Title: PSA5 (Proteasome subunit alpha type), Salmo salar

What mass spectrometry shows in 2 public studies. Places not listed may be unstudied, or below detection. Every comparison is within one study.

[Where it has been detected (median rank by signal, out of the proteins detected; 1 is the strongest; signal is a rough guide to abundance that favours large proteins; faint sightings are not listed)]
pituitary gland  #570 of 9400 (1 study)
skin mucus  #210 of 860 (1 study)
medulla oblongata  #890 of 9100 (1 study)
telencephalon  #930 of 9700 (1 study)
optic tectum  #1100 of 9400 (1 study)
cerebellum  #1100 of 9300 (1 study)